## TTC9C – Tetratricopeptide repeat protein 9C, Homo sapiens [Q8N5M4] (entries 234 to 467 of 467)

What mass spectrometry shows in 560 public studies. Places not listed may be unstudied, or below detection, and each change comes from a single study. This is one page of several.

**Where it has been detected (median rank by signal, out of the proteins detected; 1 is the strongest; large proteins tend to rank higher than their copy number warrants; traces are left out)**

• adrenal gland: #3400 of 6300 (1 study)
• vertebra bone marrow: #3200 of 5400 (1 study)
• Caco-2 cells (Homo sapiens with Severe acute respiratory syndrome coronavirus 2): #3000 of 4900 (3 studies, 2600 to 3600)
• OPM-2 cells: #3900 of 8100 (1 study)
• HFF-1 cells (Homo sapiens with Human betaherpesvirus 5): #3100 of 5100 (1 study)
• K562 cells: #3400 of 6000 (16 studies, middle half 2700 to 4000)
• SW620 cells: #3700 of 7200 (2 studies, 3400 to 3900)
• HAP1 cells: #3700 of 7200 (7 studies, 1700 to 5900)
• AsPC-1 cells: #3200 of 5300 (2 studies, 2600 to 3800)
• A549-ACE2 cells (Homo sapiens with Severe acute respiratory syndrome-related coronavirus): #3300 of 5700 (1 study)
• pancreatic islets: #3600 of 6900 (1 study)
• articular chondrocytes: #3700 of 7200 (1 study)
• MCF10A cells: #4000 of 8400 (2 studies, 3100 to 4800)
• A549 cells (Homo sapiens with Severe acute respiratory syndrome coronavirus 2): #3300 of 5500 (2 studies, 1900 to 4600)
• RC-K8 cells: #3900 of 7800 (1 study)
• jejunal enteroids: #3600 of 6700 (1 study)
• iPSC-derived neuronal cells: #3800 of 7600 (1 study)
• HEL92.1.7 cells: #3400 of 5800 (1 study)
• lentoid bodies: #4100 of 8700 (1 study)
• white matter: #3200 of 5200 (2 studies, 2100 to 4300)
• fibroblasts (Homo sapiens with human cytomegalovirus): #3600 of 6600 (1 study)
• CD4+ CAR-T cells: #3200 of 5100 (1 study)
• MM1 cells: #3500 of 6400 (4 studies, 1500 to 3900)
• SET-2 cells: #3400 of 5900 (1 study)
• endothelial colony forming cells: #4100 of 8300 (1 study)
• NT2-D1 cells: #3100 of 5000 (1 study)
• PANC-1 cells: #3800 of 7200 (4 studies, 720 to 4600)
• colon cancer cells: #3500 of 6100 (1 study)
• A549 cells (Homo sapiens with Influenza B virus): #3300 of 5300 (1 study)
• HK-2 cells (Homo sapiens with Severe acute respiratory syndrome coronavirus 2): #3000 of 4300 (1 study)
• KG-1 cells: #3500 of 6000 (1 study)
• OVSAHO cells: #3200 of 5000 (1 study)
• A549-ACE2 cells (Homo sapiens with Severe acute respiratory syndrome coronavirus 2): #3300 of 5400 (2 studies, 3300 to 3400)
• HMy2.C1R cells: #4000 of 7700 (1 study)
• pelvis bone marrow: #3300 of 5500 (1 study)
• ES-2 cells: #3100 of 4800 (1 study)
• UT-7 cells: #3500 of 5900 (1 study)
• bronchial epithelial cells (Homo sapiens with Severe acute respiratory syndrome coronavirus 2): #3300 of 5400 (1 study)
• cardiac endothelial cells: #4200 of 8400 (1 study)
• HUVEC: #3900 of 7300 (4 studies, 2500 to 4600)
• IGROV1 cells: #3300 of 5200 (1 study)
• SU.86.86 cells: #4100 of 7900 (1 study)
• urinary bladder: #3100 of 4600 (1 study)
• HEK293T cells (Homo sapiens with Severe acute respiratory syndrome coronavirus 2): #3300 of 5200 (1 study)
• HFFF-TERT fibroblasts: #3800 of 6900 (2 studies, 3400 to 4200)
• NB4 cells: #3600 of 6000 (1 study)
• HEK293 Flp-In cells: #4200 of 8400 (1 study)
• Mono-Mac-6 cells: #3600 of 6000 (1 study)
• exocrine pancreas: #3800 of 6700 (1 study)
• HFFF-TERT fibroblasts (Homo sapiens with Vaccinia virus): #3800 of 6900 (2 studies, 3500 to 4200)
• THP-1 macrophages: #3400 of 5500 (3 studies, 2400 to 4700)
• prefrontal cortex: #4300 of 8500 (1 study)
• gastric cancer cell lines: #4000 of 7500 (1 study)
• monocyte-derived macrophages: #3500 of 5800 (3 studies, 2000 to 3700)
• lung endothelial cells: #4300 of 8500 (1 study)
• cardiac organoids: #3800 of 6600 (1 study)
• BT-20 cells: #3600 of 6000 (2 studies, 1600 to 5600)
• Huh7 cells (Homo sapiens with Severe acute respiratory syndrome coronavirus 2): #3600 of 5900 (2 studies, 2400 to 4800)
• bronchial epithelial cells: #3400 of 5500 (1 study)
• liver: #3700 of 6300 (4 studies, 3000 to 4900)
• brain organoids (Homo sapiens with Oropouche virus): #3400 of 5200 (1 study)
• SKM-1 cells: #3600 of 6000 (1 study)
• A549-ACE2 cells: #3400 of 5100 (1 study)
• MIA PaCa-2 cells: #3900 of 6800 (5 studies, 2500 to 4600)
• fibroblasts: #3700 of 6100 (2 studies, 2800 to 4600)
• enteroids: #3700 of 6300 (1 study)
• pericytes: #3800 of 6500 (1 study)
• CD4+CCR6+ T cells: #3300 of 5000 (1 study)
• retinal pigment epithelium: #4000 of 7100 (1 study)
• cerebral cortex: #3500 of 5500 (1 study)
• T2 cells: #3200 of 4700 (1 study)
• NCI-H660 cells: #4600 of 9500 (1 study)
• HPAF-II cells: #3300 of 4900 (1 study)
• pancreatic cancer cells: #4000 of 7000 (2 studies, 3200 to 4800)
• Flp-In 293 cells: #4200 of 7700 (1 study)
• hippocampal graft (Homo sapiens with Mus musculus): #4200 of 7600 (1 study)
• KURAMOCHI cells: #3400 of 5100 (1 study)
• bronchial epithelial cells (Homo sapiens with Severe acute respiratory syndrome-related coronavirus): #3500 of 5400 (1 study)
• peripheral blood leukemia cells: #3600 of 5600 (1 study)
• Capan-2 cells: #3400 of 4900 (1 study)
• SK-N-BE(2) cells (Homo sapiens with Human alphaherpesvirus 3): #3600 of 5600 (1 study)
• iPSC-derived macrophages: #4600 of 9100 (1 study)
• HPNE cells: #3400 of 4900 (1 study)
• ovarian tumor: #4200 of 7300 (3 studies, 3400 to 5100)
• colorectal cancer organoids: #3900 of 6400 (1 study)
• brain endothelial cells: #4500 of 8500 (1 study)
• kidney tubular epithelial cells: #4700 of 9200 (1 study)
• neural stem cells: #4500 of 8400 (2 studies, 3900 to 5100)
• EOL-1 cells: #3700 of 5900 (1 study)
• blood outgrowth endothelial cells: #4500 of 8300 (1 study)
• temporal cortex: #3600 of 5300 (1 study)
• iPSC-derived cardiomyocytes: #4000 of 6500 (3 studies, 3300 to 6300)
• EA.hy926 cells: #4400 of 7900 (2 studies, 3500 to 5200)
• SW1990 cells: #4100 of 7000 (1 study)
• TEX cells: #4000 of 6800 (1 study)
• CD4+ T cells: #4300 of 7700 (2 studies, 4200 to 4500)
• LS180 cells: #5200 of 11000 (1 study)
• AML blasts: #3500 of 5000 (1 study)
• jejunal mucosa: #4000 of 6400 (1 study)
• granulosa cells: #3800 of 5700 (1 study)
• Calu-3 cells (Homo sapiens with Severe acute respiratory syndrome coronavirus 2): #4300 of 7400 (4 studies, 2600 to 4700)
• LNCaP cells: #4000 of 6400 (4 studies, 3700 to 5000)
• SKOV3-IP1 cells: #4000 of 6300 (1 study)
• Hep3B2.1-7 cells: #4000 of 6600 (1 study)
• lung: #4900 of 9800 (2 studies, 4700 to 5200)
• glioblastoma cells: #4200 of 7200 (3 studies, 3500 to 4400)
• SNU-C5 cells (Homo sapiens with Escherichia coli): #4800 of 9100 (1 study)
• intestinal organoid monolayers (Homo sapiens with microbial community): #4000 of 6300 (1 study)
• BT-549 cells: #4200 of 7000 (3 studies, 3200 to 5100)
• 293T cells (Homo sapiens with Severe acute respiratory syndrome coronavirus 2): #4400 of 7600 (1 study)
• MOLM-13 cells: #3900 of 5800 (3 studies, 550 to 4000)
• head and neck squamous cell carcinoma tumor: #4900 of 9200 (1 study)
• HUVEC-CS cells: #3900 of 5900 (1 study)
• Calu-3 cells: #4400 of 7400 (2 studies, 4100 to 4700)
• LM2 cells: #4400 of 7400 (1 study)
• LS1034 cells: #4500 of 7900 (1 study)
• WM239A cells: #4300 of 7200 (1 study)
• pluripotent stem cells: #3900 of 5600 (1 study)
• H460 cells: #4100 of 6500 (1 study)
• 293T cells: #4500 of 7600 (1 study)
• SNU-C5 cells: #4600 of 8000 (1 study)
• LS174T cells: #4000 of 6000 (1 study)
• embryoid bodies: #4400 of 7200 (1 study)
• 22Rv1 cells: #4200 of 6700 (3 studies, 1800 to 4300)
• 1BR3-hTERT cells: #4500 of 7400 (1 study)
• PL-21 cells: #3900 of 5700 (1 study)
• U-937 cells: #4200 of 6500 (2 studies, 3600 to 4800)
• DKFZ-BT66 cells: #3900 of 5700 (1 study)
• Huh7 cells (Homo sapiens with SARS coronavirus): #4200 of 6500 (1 study)
• liver endothelial cells: #4800 of 8400 (1 study)
• colon organoids: #4600 of 7500 (1 study)
• aortic endothelial cells: #4900 of 8600 (1 study)
• A-498 cells: #4600 of 7400 (1 study)
• colon goblet cells: #4400 of 6800 (1 study)
• prostate cancer organoids: #4500 of 7100 (1 study)
• Huh7 cells (Homo sapiens with MERS coronavirus): #4400 of 6900 (1 study)
• HPAC cells: #4200 of 6100 (1 study)
• TIG-3 cells: #4400 of 6700 (1 study)
• HCT116 cells: #4400 of 6700 (11 studies, middle half 3900 to 4600)
• MOLT-4 cells: #4200 of 6100 (1 study)
• iPSC-derived retinal pigment epithelium: #4800 of 7600 (1 study)
• NCI-H2030 cells: #4400 of 6500 (2 studies, 3400 to 5400)
• SNU-423 cells: #4500 of 6600 (1 study)
• mesangial cells: #4500 of 6800 (1 study)
• skin tumor: #4400 of 6500 (1 study)
• PSN1 cells: #5200 of 8900 (1 study)
• VCaP cells: #4700 of 7100 (1 study)
• KYSE-270 cells: #5100 of 8300 (1 study)
• GSC456 glioblastoma stem cells: #4800 of 7000 (1 study)
• urothelial cells (Homo sapiens with BK polyomavirus): #5000 of 7500 (1 study)
• iPSC-derived neural cells: #5300 of 8300 (1 study)
• THP-1 macrophages (Homo sapiens with Vaccinia virus): #5000 of 7200 (1 study)
• urothelial cells: #5100 of 7500 (1 study)
• NALM-6 cells: #5400 of 8100 (1 study)
• BE(2)-C cells: #5200 of 7400 (1 study)
• ARPE-19 cells: #5500 of 8300 (1 study)
• LPS141 cells: #5500 of 8200 (1 study)
• D283 Med cells: #6600 of 9600 (1 study)

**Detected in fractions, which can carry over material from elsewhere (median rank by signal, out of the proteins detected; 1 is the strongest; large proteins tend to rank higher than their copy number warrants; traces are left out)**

• MDA-MB-231 cells, nucleus: #630 of 4600 (1 study)

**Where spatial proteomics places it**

• cytosol: U2OS cells, HEK293 cells, SGBS adipocytes, SGBS preadipocytes, A549 cells
• cytosol, including cytoskeleton: HCC827 cells, MCF7 cells, NCI-H322 cells

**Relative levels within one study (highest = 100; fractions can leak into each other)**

• HCC1187 cells 100, BT-549 cells 70, HCC1569 cells 66, MCF7 cells 64, down to HCC1954 cells 50
• RS4;11 cells 100, SD-1 cells 92, KG-1a cells 71, MM6 cells 58, down to THP-1 cells 17
• TT cells 100, COR-L24 cells 84, SU.86.86 cells 58, KYSE-270 cells 29
• Jurkat cells 100, SK-N-AS cells 51, HEK293T cells 51, CAL-33 cells 39
• Hep3B cells 100, SNU-182 cells 99, Huh7 cells 96, HuH-1 cells 95, down to SNU-387 cells 36
• NCI-H1975 cells 100, Jurkat cells 50, MCF7 cells 48, K562 cells 45, down to BLM cells 29
• Hep3B cells 100, SNU-182 cells 98, Huh7 cells 96, HuH-1 cells 96, down to PH5CH-LTm cells 27
• PANC-1 cells 100, PANC-1 and stellate cell co-culture 100

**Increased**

• vemurafenib (24 h) vs untreated, in human A375 melanoma cells: 1.9× (n=3)
• EBV infection (4 days) vs uninfected, in primary B cells isolated from human peripheral blood and cultured: 1.4× (n=3)
• EBV infection (7 days) vs uninfected, in primary B cells isolated from human peripheral blood and cultured: 1.5× (n=3)
• EBV infection (14 days) vs uninfected, in primary B cells isolated from human peripheral blood and cultured: 1.4× (n=3)
• EBV infection (28 days) vs uninfected, in primary B cells isolated from human peripheral blood and cultured: 1.4× (n=3)
• triple-negative breast tumor vs matched adjacent non-tumor tissue, in surgically resected breast tissue from patients with triple-negative breast cancer: 1.9× (n=9)
• cortical organoids (IDMA medium) vs undifferentiated iPSCs, in 10-week cortical organoids differentiated from human induced pluripotent stem cells vs human induced pluripotent stem cells (UCLiOO017-A-1 line): 1.6× (n=3)
• covalent PIN1 inhibitor CL41 vs DMSO, in cultured human cells: 1.3× (n=2)
• covalent PIN1 inhibitor CL71 vs DMSO, in cultured human cells: 1.3× (n=2)
• embryoid bodies vs iPSCs, in embryoid bodies differentiated from human hi12 iPSCs vs human hi12 induced pluripotent stem cells: 1.4× (n=3)
• ATP5MG-tFT expression vs no fusion protein, in human HEK293 Flp-In T-REx cells: quantified only in ATP5MG-tFT (n=4)
• chronic heat stress 39 °C for 4 days vs 37 °C, wild type, in human HEK293T cells: 1.5× (n=3)
• chronic heat stress 39 °C for 4 days vs 37 °C, Hsp90α knockout, in human HEK293T cells: 1.9× (n=3)
• HNF4A DNA-binding domain deletion vs wild type, at day 16, in immature hepatocytes (day 16 of differentiation) derived from human embryonic stem cells: 1.7× (n=4)
• Inflachromene (5 days) vs untreated, in proliferative early-passage human IMR90 lung fibroblasts: 1.7× (n=3)
• day 4 of differentiation vs day 0 iPSCs, in human Ff-I01 iPSCs differentiated into hepatocyte-like cells in 2D culture: 1.5× (n=2)
• hepatocellular carcinoma tumor vs adjacent non-tumor tissue, in liver tissue from patients with hepatocellular carcinoma: 1.5× (n=124)
• hepatocellular carcinoma tumor vs matched adjacent non-tumor tissue, in liver tissue of hepatocellular carcinoma patients: 1.9× (n=8)
• LNCaP prostate cancer cells vs benign RWPE-1 cells, both in MEM, in human LNCaP prostate cancer cells vs human RWPE-1 benign prostate epithelial cells: 1.6× (n=3)
• 3T3-L1A-derived extracellular vesicles (2 µg/ml, 48 h) vs untreated, in human MCF-7 breast cancer cells: 2× (n=9)
• formalin-fixed paraffin-embedded vs fresh frozen preservation, in WHO grade I meningioma tumour tissue from patients: 2.2× (n=8)
• day 10 vs day 1 of differentiation, with IGF1, in primary human myotubes differentiated in culture from skeletal muscle myoblasts in serum-free medium: 1.8× (n=4)
• PC3 prostate cancer cells vs benign RWPE-1 cells, both in MEM, in human PC3 prostate cancer cells vs human RWPE-1 benign prostate epithelial cells: 2.5× (n=3)
• STAU1 knockdown vs control, in human RD embryonal rhabdomyosarcoma cells: 1.6× (n=3)
• palbociclib alone (enlarged) vs palbociclib plus Torin1 for 6 days, in human RPE1 cells arrested in G1 with palbociclib: 1.3× (n=3)
• FLCN knockout vs FLCN wild-type, in human RPTEC/TERT1 renal proximal tubular epithelial cells: 1.6× (n=3)
• 500 nM decitabine vs untreated, in human SKOV3-IP1 ovarian cancer cells: 1.9× (n=3)
• Semliki Forest virus infection vs mock, in human THP-1 cells: 2.7× (n=4)

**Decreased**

• dBET6-resistant vs parental, in human A1847 ovarian cancer cells: 5.8× (n=4)
• CR-1-31-B (10 nM, 36 h) vs DMSO, in human A375 melanoma cells: 1.5× (n=4)
• CR-1-31-B (10 nM, 36 h) vs DMSO, in BRAF-inhibitor-resistant human A375R melanoma cells selected with PLX4032: 1.6× (n=4)
• osteogenic induction for 14 days vs growth medium (day 0), mock control cells, in human ASC/TERT1 adipose-derived mesenchymal stem cells carrying an empty vector: 1.7× (n=3)
• HSV-1 infection 36 h vs 0 h, in human gingival fibroblasts cultured in vitro: 1.6× (n=3)
• cycloheximide (100 µg/ml, 24 h) vs DMSO, in human HEK293 cells: 1.3× (n=3)
• CC-885 (1 µM, 24 h) vs DMSO, in human HEK293 cells: 1.3× (n=3)
• pro-fibrotic conditions (no bFGF, higher seeding density) vs control (bFGF), in decellularized extracellular matrix deposited by iPSC-derived cardiac fibroblasts: 2× (n=3)
• day 11 of differentiation vs day 0 iPSCs, in human Ff-I01 iPSCs differentiated into hepatocyte-like cells in 2D culture: 1.4× (n=3)
• day 13 of differentiation vs day 0 iPSCs, in human Ff-I01 iPSCs differentiated into hepatocyte-like cells in 2D culture: 1.6× (n=3)
• day 17 of differentiation vs day 0 iPSCs, in human Ff-I01 iPSCs differentiated into hepatocyte-like cells in 2D culture: 2.4× (n=2)
• day 21 of differentiation vs day 0 iPSCs, in human Ff-I01 iPSCs differentiated into hepatocyte-like cells in 2D culture: 1.6× (n=3)
• 100 nM CG-428 (2 h) vs DMSO, in human KM-12 colorectal cancer cells: 1.5× (n=3)
• co-culture with neural progenitor cells vs spheroids alone, in human MCF-7 breast cancer cells FACS-sorted from 3D spheroids: 2× (n=4)
• 5 uM brequinar (24 h) vs DMSO, in human PaTu-8988T pancreatic cancer cells: 1.3× (n=3)
• FB23-2 (8 µM, 24 h) vs DMSO, in patient-derived SU-DIPGXIII diffuse midline glioma cells: quantified only in DMSO control (n=3)
• hypoxia vs normoxia, both at pH 7.4, in human SW1222 colorectal cancer cells: 2.3× (n=3)

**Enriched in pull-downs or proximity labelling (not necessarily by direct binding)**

• TurboID-HMGB2 pull-down vs nuclear-localized TurboID control, in streptavidin pull-downs of biotinylated proteins from human A375 melanoma cells expressing TurboID-HMGB2 vs streptavidin pull-downs of biotinylated proteins from human A375 melanoma cells expressing nuclear-localized TurboID: 2.2× (n=3)
• TurboID-KCNK3 pull-down vs YFP or empty-vector control, in streptavidin pull-downs of biotinylated proteins from human cells expressing TurboID constructs: quantified only in TurboID-KCNK3 (n=4)
• RAF1-TurboID vs GFP-TurboID, both in full medium, in streptavidin pull-downs of biotinylated proteins from human cells with doxycycline-inducible TurboID fusions: 3.4× (n=3)
• RAF1-TurboID vs GFP-TurboID, both serum starved for 20 h, in streptavidin pull-downs of biotinylated proteins from human cells with doxycycline-inducible TurboID fusions: quantified only in RAF1 serum starved (n=3)
• RAF1 K375M-TurboID vs GFP-TurboID, both in full medium, in streptavidin pull-downs of biotinylated proteins from human cells with doxycycline-inducible TurboID fusions: 15× (n=3)
• RAF1 catalytic domain-TurboID vs GFP-TurboID, both in full medium, in streptavidin pull-downs of biotinylated proteins from human cells with doxycycline-inducible TurboID fusions: 8.5× (n=3)
• RAF1 catalytic domain-TurboID vs GFP-TurboID, both serum starved for 20 h, in streptavidin pull-downs of biotinylated proteins from human cells with doxycycline-inducible TurboID fusions: quantified only in CAT serum starved (n=3)
• ATP5A pull-down vs mitochondrial-targeted control, empty vector, DMSO, in streptavidin pull-downs of mitochondrial fractions from human cultured cells expressing TurboID (BF) fusions: quantified only in ATP5A empty DMSO (n=3)
• TurboID-CFTR WT pull-down vs non-transfected cells, in streptavidin pull-downs of biotinylated proteins from human HEK293 cells: quantified only in TurboID-CFTR WT (n=4)
• BirA*Flag-tLT330 pull-down vs BirA*Flag alone, in streptavidin pull-downs from human HEK293 cells: 2.8× (n=3)
• HA-miniTurboID-DPP9 pull-down vs DPP9 knockout cells without bait, in streptavidin pull-downs of biotinylated proteins from human HEK293 DPP9 knockout Flp-In T-REx cells: quantified only in mTB-DPP9 bait (n=3)
• HA-miniTurboID-DPP9 S730A pull-down vs cells without bait, both with thapsigargin, in streptavidin pull-downs of biotinylated proteins from human HEK293 DPP9 knockout Flp-In T-REx cells: quantified only in mTB-DPP9 S730A bait (n=2)
• TurboID::SQSTM1 pull-down vs TurboID alone, in streptavidin pull-downs of biotinylated proteins from human HEK-293T cells transduced with lentiviral constructs: 3.1× (n=4)
• IRE1β-TurboID vs V5-TurboID control, both with DMSO, in streptavidin pull-downs of biotinylated proteins from human HMC-1.2 mast cell leukemia cells expressing IRE1β-TurboID vs streptavidin pull-downs of biotinylated proteins from human HMC-1.2 mast cell leukemia cells expressing V5-TurboID: 5.2× (n=3)
• IRE1β-TurboID vs V5-TurboID control, both with tunicamycin, in streptavidin pull-downs of biotinylated proteins from human HMC-1.2 mast cell leukemia cells expressing IRE1β-TurboID vs streptavidin pull-downs of biotinylated proteins from human HMC-1.2 mast cell leukemia cells expressing V5-TurboID: 5.8× (n=3)
• UltraID-MALT1 wild type vs UltraID-P2A-MALT1 control, in streptavidin pull-downs of biotin-labelled proteins from MALT1-knockout Jurkat cells reconstituted with UltraID constructs: quantified only in UltraID-MALT1 wt (n=3)

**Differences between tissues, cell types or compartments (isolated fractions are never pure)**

• cultured fibroblasts vs cultured keratinocytes, in Homo sapiens: 1.9× higher (n=5)
• HT-29 cells vs iPSCs, in Homo sapiens: 1.6× higher (n=3)
• liver sinusoidal endothelial cells vs hepatocytes, in Homo sapiens: 4.6× higher (n=3)
• nucleus vs cytosol, in human neural stem cells: 1.9× lower (n=4)